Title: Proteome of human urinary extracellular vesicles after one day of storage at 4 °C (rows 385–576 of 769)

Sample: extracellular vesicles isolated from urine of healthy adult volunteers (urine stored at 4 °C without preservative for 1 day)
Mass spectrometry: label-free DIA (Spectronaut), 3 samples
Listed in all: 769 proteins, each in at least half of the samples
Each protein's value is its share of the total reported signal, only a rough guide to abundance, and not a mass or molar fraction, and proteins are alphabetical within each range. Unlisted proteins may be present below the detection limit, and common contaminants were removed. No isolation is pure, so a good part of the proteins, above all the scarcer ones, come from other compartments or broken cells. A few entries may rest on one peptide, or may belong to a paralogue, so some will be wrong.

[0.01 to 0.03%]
ACE2 (Angiotensin-converting enzyme 2) [Q9BYF1]: annotated in: secreted and cell membrane; ACO1 (Cytoplasmic aconitate hydratase) [P21399]: annotated in: cytoplasm and cytosol; ACTN4 (Alpha-actinin-4) [O43707]: annotated in: nucleus and cytoplasm; ADGRF5 (Adhesion G protein-coupled receptor F5) [Q8IZF2]: annotated in: cell membrane; AGRN (Agrin) [O00468]: annotated in: secreted and extracellular space; AHCY (Adenosylhomocysteinase) [P23526]: annotated in: cytoplasm and melanosome; AKR1B1 (Aldo-keto reductase family 1 member B1) [P15121]: annotated in: cytoplasm; AKR1D1 (Aldo-keto reductase family 1 member D1) [P51857]: annotated in: cytoplasm; AKR7A2 (Aflatoxin B1 aldehyde reductase member 2) [O43488]: annotated in: mitochondrion and Golgi; ALDH1L1 (Cytosolic 10-formyltetrahydrofolate dehydrogenase) [O75891]: annotated in: cytoplasm and cytosol; ALDH9A1 (4-trimethylaminobutyraldehyde dehydrogenase) [P49189]: annotated in: cytoplasm and cytosol; ALDOA (Fructose-bisphosphate aldolase A) [P04075]: annotated in: cytoplasm and myofibril; ALPL (Alkaline phosphatase, tissue-nonspecific isozyme) [P05186]: annotated in: cell membrane and extracellular vesicle membrane.
ANGPTL2 (Angiopoietin-related protein 2) [Q9UKU9]: annotated in: secreted; ANXA4 (Annexin A4) [P09525]: annotated in: zymogen granule membrane; ANXA7 (Annexin A7) [P20073]; APCS (Serum amyloid P-component) [P02743]: annotated in: secreted; APLP2 (Amyloid beta precursor like protein 2) [Q06481]: annotated in: cell membrane and nucleus; AQP2 (Aquaporin-2) [P41181]: annotated in: apical cell membrane and basolateral cell membrane; ARPC4 (Actin-related protein 2/3 complex subunit 4) [P59998]: annotated in: cytoplasm and cytoskeleton; ARSF (Arylsulfatase F) [P54793]: annotated in: secreted; ATP12A (Potassium-transporting ATPase alpha chain 2) [P54707]: annotated in: apical cell membrane; ATP1A1 (Sodium/potassium-transporting ATPase subunit alpha-1) [P05023]: annotated in: cell membrane and basolateral cell membrane; ATP6V1A (V-type proton ATPase catalytic subunit A) [P38606]: annotated in: cytoplasm and cytosol; ATP6V1B2 (V-type proton ATPase subunit B, brain isoform) [P21281]: annotated in: apical cell membrane and melanosome; ATP6V1E1 (V-type proton ATPase subunit E 1) [P36543]: annotated in: apical cell membrane and cytoplasmic vesicle.
AZGP1 (Zinc-alpha-2-glycoprotein) [P25311]: annotated in: secreted; B4GALT1 (Beta-1,4-galactosyltransferase 1) [P15291]: annotated in: Golgi and cell membrane; BBOX1 (Gamma-butyrobetaine dioxygenase) [O75936]: annotated in: cytoplasm; BDH2 (Dehydrogenase/reductase SDR family member 6) [Q9BUT1]: annotated in: cytoplasm; BLMH (Bleomycin hydrolase) [Q13867]: annotated in: cytoplasm and cytoplasmic granule; C16orf89 (UPF0764 protein C16orf89) [Q6UX73]: annotated in: secreted; C1S (Complement C1s subcomponent) [P09871]: annotated in: secreted and cell surface; CA1 (Carbonic anhydrase 1) [P00915]: annotated in: cytoplasm; CAPN2 (Calpain-2 catalytic subunit) [P17655]: annotated in: cytoplasm and cell membrane; CAPN7 (Calpain-7) [Q9Y6W3]: annotated in: nucleus; CAPZA2 (F-actin-capping protein subunit alpha-2) [P47755]; CAPZB (F-actin-capping protein subunit beta) [P47756]: annotated in: cytoplasm and cytoskeleton; CCT2 (T-complex protein 1 subunit beta) [P78371]: annotated in: cytoplasm.
CCT3 (T-complex protein 1 subunit gamma) [P49368]: annotated in: cytoplasm; CCT4 (T-complex protein 1 subunit delta) [P50991]: annotated in: cytoplasm and melanosome; CCT5 (T-complex protein 1 subunit epsilon) [P48643]: annotated in: cytoplasm and cytoskeleton; CCT6A (T-complex protein 1 subunit zeta) [P40227]: annotated in: cytoplasm; CCT8 (T-complex protein 1 subunit theta) [P50990]: annotated in: cytoplasm and cytoskeleton; CFL2 (Cofilin-2) [Q9Y281]: annotated in: nucleus and cytoplasm; CHMP2B (Charged multivesicular body protein 2b) [Q9UQN3]: annotated in: cytoplasm and cytosol; CHMP4B (Charged multivesicular body protein 4b) [Q9H444]: annotated in: cytoplasm and cytosol; CLUL1 (Clusterin-like protein 1) [Q15846]: annotated in: secreted; CNDP1 (Beta-Ala-His dipeptidase) [Q96KN2]: annotated in: secreted; CNP (2',3'-cyclic-nucleotide 3'-phosphodiesterase) [P09543]: annotated in: membrane and melanosome; COMP (Cartilage oligomeric matrix protein) [P49747]: annotated in: secreted and extracellular space; CPNE3 (Copine-3) [O75131]: annotated in: nucleus and cytoplasm.
CRYL1 (Lambda-crystallin homolog) [Q9Y2S2]: annotated in: cytoplasm; CYSTM1 (Cysteine-rich and transmembrane domain-containing protein 1) [Q9H1C7]: annotated in: membrane; DCXR (L-xylulose reductase) [Q7Z4W1]: annotated in: membrane; DEFA1/DEFA3 (Neutrophil defensin 1) [P59665]: annotated in: secreted; DPYS (Dihydropyrimidinase) [Q14117]; DST (Dystonin) [Q03001]: annotated in: cytoplasm and cytoskeleton; DSTN (Destrin) [P60981]; EEF2 (Elongation factor 2) [P13639]: annotated in: cytoplasm and nucleus; ENPEP (Glutamyl aminopeptidase) [Q07075]: annotated in: cell membrane; F11 (Coagulation factor XI) [P03951]: annotated in: secreted; FASN (Fatty acid synthase) [P49327]: annotated in: cytoplasm and melanosome; FBLN7 (Fibulin-7) [Q53RD9]: annotated in: secreted and extracellular space; FBP1 (Fructose-1,6-bisphosphatase 1) [P09467].
FGG (Fibrinogen gamma chain) [P02679]: annotated in: secreted; FREM2 (FRAS1-related extracellular matrix protein 2) [Q5SZK8]: annotated in: cell membrane; FTH1 (Ferritin heavy chain) [P02794]: annotated in: cytoplasm and lysosome; GAA (Lysosomal alpha-glucosidase) [P10253]: annotated in: lysosome; GALC (Galactocerebrosidase) [P54803]: annotated in: lysosome; GALNS (N-acetylgalactosamine-6-sulfatase) [P34059]: annotated in: lysosome; GANAB (Neutral alpha-glucosidase AB) [Q14697]: annotated in: endoplasmic reticulum and Golgi; GBA1 (Lysosomal acid glucosylceramidase) [P04062]: annotated in: lysosome; GDPD3 (Lysophospholipase D GDPD3) [Q7L5L3]: annotated in: membrane and cytoplasm; GGT6 (Glutathione hydrolase 6) [Q6P531]: annotated in: membrane; GK (Glycerol kinase) [P32189]: annotated in: mitochondrion and nucleus; GLUL (Glutamine synthetase) [P15104]: annotated in: cytoplasm and cytosol; GNA11 (Guanine nucleotide-binding protein subunit alpha-11) [P29992]: annotated in: cell membrane and cytoplasm.
GNAI1 (Guanine nucleotide-binding protein G(i) subunit alpha-1) [P63096]: annotated in: nucleus and cytoplasm; GNAI2 (Guanine nucleotide-binding protein G(i) subunit alpha-2) [P04899]: annotated in: cytoplasm and cytoskeleton; GNB1 (Guanine nucleotide-binding protein G(I)/G(S)/G(T) subunit beta-1) [P62873]; GNG12 (Guanine nucleotide-binding protein G(I)/G(S)/G(O) subunit gamma-12) [Q9UBI6]: annotated in: cell membrane; GOT1 (Aspartate aminotransferase, cytoplasmic) [P17174]: annotated in: cytoplasm; GP5 (Platelet glycoprotein V) [P40197]: annotated in: membrane; GPC4 (Glypican-4) [O75487]: annotated in: cell membrane and secreted; GPI (Glucose-6-phosphate isomerase) [P06744]: annotated in: cytoplasm and secreted; GPRC5A (Retinoic acid-induced protein 3) [Q8NFJ5]: annotated in: cell membrane and cytoplasmic vesicle membrane; GRN (Progranulin) [P28799]: annotated in: secreted and lysosome; GSTM2 (Glutathione S-transferase Mu 2) [P28161]: annotated in: cytoplasm; HEXB (Beta-hexosaminidase subunit beta) [P07686]: annotated in: lysosome and cytoplasmic vesicle; HLA-A (HLA class I histocompatibility antigen, A alpha chain) [P04439]: annotated in: cell membrane and endoplasmic reticulum.
HP (Haptoglobin) [P00738]: annotated in: secreted; HPX (Hemopexin) [P02790]: annotated in: secreted; HS6ST2 (Heparan-sulfate 6-O-sulfotransferase 2) [Q96MM7]: annotated in: membrane; HSP90B1 (Endoplasmin) [P14625]: annotated in: endoplasmic reticulum and sarcoplasmic reticulum lumen; HSPA1A/HSPA1B (Heat shock 70 kDa protein 1A) [P0DMV8]: annotated in: cytoplasm and nucleus; HSPA2 (Heat shock-related 70 kDa protein 2) [P54652]: annotated in: cytoplasm and cytoskeleton; HSPA5 (Endoplasmic reticulum chaperone BiP) [P11021]: annotated in: endoplasmic reticulum and melanosome; IGFBP7 (Insulin-like growth factor-binding protein 7) [Q16270]: annotated in: secreted; IGHV1-69D/IGHV1-3/IGHV1-69/… (Immunoglobulin heavy variable 1-69D) [A0A0B4J2H0]: annotated in: secreted and cell membrane; IGHV3-72 (Immunoglobulin heavy variable 3-72) [A0A0B4J1Y9]: annotated in: secreted and cell membrane; ITIH2 (Inter-alpha-trypsin inhibitor heavy chain H2) [P19823]: annotated in: secreted; ITM2B (Integral membrane protein 2B) [Q9Y287]: annotated in: Golgi and cell membrane; KATNAL2 (Katanin p60 ATPase-containing subunit A-like 2) [Q8IYT4]: annotated in: cytoplasm and cytoskeleton.
KIF12 (Kinesin-like protein KIF12) [Q96FN5]: annotated in: cytoplasm and cytoskeleton; KRT19 (Keratin, type I cytoskeletal 19) [P08727]; LAP3 (Cytosol aminopeptidase) [P28838]: annotated in: cytoplasm; LGALS3 (Galectin-3) [P17931]: annotated in: cytoplasm and nucleus; LPL (Lipoprotein lipase) [P06858]: annotated in: cell membrane and secreted; LTF (Lactotransferrin) [P02788]: annotated in: secreted and cytoplasmic granule; MAL2 (Protein MAL2) [Q969L2]: annotated in: cell membrane and apical cell membrane; MAN2A1 (Alpha-mannosidase 2) [Q16706]: annotated in: Golgi; MGAT5 (Alpha-1,6-mannosylglycoprotein 6-beta-N-acetylglucosaminyltransferase A) [Q09328]: annotated in: Golgi and secreted; MIF (Macrophage migration inhibitory factor) [P14174]: annotated in: secreted and cytoplasm; MSN (Moesin) [P26038]: annotated in: cell membrane and cytoplasm; MTHFD1 (C-1-tetrahydrofolate synthase, cytoplasmic) [P11586]: annotated in: cytoplasm; MUC5B (Mucin-5B) [Q9HC84]: annotated in: secreted.
MXRA5 (Matrix-remodeling-associated protein 5) [Q9NR99]: annotated in: secreted; NCSTN (Nicastrin) [Q92542]: annotated in: membrane and cytoplasmic vesicle membrane; NECTIN4 (Nectin-4) [Q96NY8]: annotated in: cell membrane and cell junction; NHERF2 (Na(+)/H(+) exchange regulatory cofactor NHE-RF2) [Q15599]: annotated in: endomembrane system and nucleus; NPC2 (NPC intracellular cholesterol transporter 2) [P61916]: annotated in: secreted and endoplasmic reticulum; NPHS2 (Podocin) [Q9NP85]: annotated in: cell membrane and endoplasmic reticulum; NRAS (GTPase NRas) [P01111]: annotated in: cell membrane and Golgi; PAH (Phenylalanine-4-hydroxylase) [P00439]; PAICS (Bifunctional phosphoribosylaminoimidazole carboxylase/phosphoribosylaminoimidazole succinocarboxamide synthetase) [P22234]; PARK7 (Parkinson disease protein 7) [Q99497]: annotated in: cell membrane and cytoplasm; PBLD (Phenazine biosynthesis-like domain-containing protein) [P30039]; PCDHB5 (Protocadherin beta-5) [Q9Y5E4]: annotated in: cell membrane; PCYOX1 (Prenylcysteine oxidase 1) [Q9UHG3]: annotated in: lysosome.
PDCD6IP (Programmed cell death 6-interacting protein) [Q8WUM4]: annotated in: cytoplasm and cytosol; PDZK1IP1 (PDZK1-interacting protein 1) [Q13113]: annotated in: apical cell membrane; PEF1 (Peflin) [Q9UBV8]: annotated in: cytoplasm and endoplasmic reticulum; PEPD (Xaa-Pro dipeptidase) [P12955]; PFKL (ATP-dependent 6-phosphofructokinase, liver type) [P17858]: annotated in: cytoplasm; PGM1 (Phosphoglucomutase-1) [P36871]: annotated in: cytoplasm; PKLR (Pyruvate kinase PKLR) [P30613]; PLOD3 (Multifunctional procollagen lysine hydroxylase and glycosyltransferase LH3) [O60568]: annotated in: rough endoplasmic reticulum and endoplasmic reticulum; PLS3 (Plastin-3) [P13797]: annotated in: cytoplasm; PPIA (Peptidyl-prolyl cis-trans isomerase A) [P62937]: annotated in: cytoplasm and secreted; PPIB (Peptidyl-prolyl cis-trans isomerase B) [P23284]: annotated in: virion and endoplasmic reticulum; PPT2 (Lysosomal thioesterase PPT2) [Q9UMR5]: annotated in: lysosome; PRCP (Lysosomal Pro-X carboxypeptidase) [P42785]: annotated in: lysosome.
PROCR (Endothelial protein C receptor) [Q9UNN8]: annotated in: membrane; PSMA1 (Proteasome subunit alpha type-1) [P25786]: annotated in: cytoplasm and nucleus; PSMA3 (Proteasome subunit alpha type-3) [P25788]: annotated in: cytoplasm and nucleus; PSMB4 (Proteasome subunit beta type-4) [P28070]: annotated in: cytoplasm and nucleus; PSMB6 (Proteasome subunit beta type-6) [P28072]: annotated in: cytoplasm and nucleus; PSMC5 (26S proteasome regulatory subunit 8) [P62195]: annotated in: cytoplasm and nucleus; PTER (N-acetyltaurine hydrolase) [Q96BW5]: annotated in: cytoplasm and cytosol; PTPRJ (Receptor-type tyrosine-protein phosphatase eta) [Q12913]: annotated in: cell membrane and cell projection; QPRT (Nicotinate-nucleotide pyrophosphorylase [carboxylating]) [Q15274]; RAB10 (Ras-related protein Rab-10) [P61026]: annotated in: cytoplasmic vesicle membrane and Golgi; RAB11B (Ras-related protein Rab-11B) [Q15907]: annotated in: recycling endosome membrane and cytoplasmic vesicle; RAB14 (Ras-related protein Rab-14) [P61106]: annotated in: recycling endosome and early endosome membrane; RAB1A (Ras-related protein Rab-1A) [P62820]: annotated in: Golgi and endoplasmic reticulum.
RAB3D (Ras-related protein Rab-3D) [O95716]: annotated in: cell membrane; RAP1B (Ras-related protein Rap-1b) [P61224]: annotated in: cell membrane and cytoplasm; RDX (Radixin) [P35241]: annotated in: cell membrane and cytoplasm; RNPEP (Aminopeptidase B) [Q9H4A4]: annotated in: secreted; S100A11 (Protein S100-A11) [P31949]: annotated in: cytoplasm and nucleus; SEMA5A (Semaphorin-5A) [Q13591]: annotated in: membrane; SERPINI1 (Neuroserpin) [Q99574]: annotated in: secreted and cytoplasmic vesicle; SIRPA/SIRPB1 (Tyrosine-protein phosphatase non-receptor type substrate 1) [P78324]: annotated in: membrane; SLC2A2 (Solute carrier family 2, facilitated glucose transporter member 2) [P11168]: annotated in: cell membrane; SLC2A5 (Solute carrier family 2, facilitated glucose transporter member 5) [P22732]: annotated in: apical cell membrane and cell membrane; SLC44A2 (Choline transporter-like protein 2) [Q8IWA5]: annotated in: cell membrane and mitochondrion; SMIM24 (Small integral membrane protein 24) [O75264]: annotated in: membrane; SMIM5 (Small integral membrane protein 5) [Q71RC9]: annotated in: membrane.
SNED1 (Sushi, nidogen and EGF-like domain-containing protein 1) [Q8TER0]: annotated in: secreted and extracellular space; SPOCK3 (Testican-3) [Q9BQ16]: annotated in: secreted and extracellular space; SRI (Sorcin) [P30626]: annotated in: cytoplasm and sarcoplasmic reticulum membrane; STOM (Stomatin) [P27105]: annotated in: cell membrane and cytoplasm; TGFBR3 (Transforming growth factor beta receptor type 3) [Q03167]: annotated in: cell membrane and secreted; TKT (Transketolase) [P29401]; TLR2 (Toll-like receptor 2) [O60603]: annotated in: membrane and cytoplasmic vesicle; TMPRSS2 (Transmembrane protease serine 2) [O15393]: annotated in: cell membrane and secreted; TNXB (Tenascin-X) [P22105]: annotated in: secreted and extracellular space; TRHDE (Thyrotropin-releasing hormone-degrading ectoenzyme) [Q9UKU6]: annotated in: membrane; TSG101 (Tumor susceptibility gene 101 protein) [Q99816]: annotated in: cytoplasm and early endosome membrane; TTC38 (Tetratricopeptide repeat protein 38) [Q5R3I4]; TTR (Transthyretin) [P02766]: annotated in: secreted and cytoplasm.
TUBA4A (Tubulin alpha-4A chain) [P68366]: annotated in: cytoplasm and cytoskeleton; TUBB4B (Tubulin beta-4B chain) [P68371]: annotated in: cytoplasm and cytoskeleton; TYMP (Thymidine phosphorylase) [P19971]; UBA1 (Ubiquitin-like modifier-activating enzyme 1) [P22314]: annotated in: cytoplasm and mitochondrion; UPK1A (Uroplakin-1a) [O00322]: annotated in: membrane; VAT1 (Synaptic vesicle membrane protein VAT-1 homolog) [Q99536]: annotated in: cytoplasm and mitochondrion; VCP (Transitional endoplasmic reticulum ATPase) [P55072]: annotated in: cytoplasm and cytosol; VWA1 (von Willebrand factor A domain-containing protein 1) [Q6PCB0]: annotated in: secreted and extracellular space; XPNPEP2 (Xaa-Pro aminopeptidase 2) [O43895]: annotated in: cell membrane; YWHAB (14-3-3 protein beta/alpha) [P31946]: annotated in: cytoplasm and melanosome.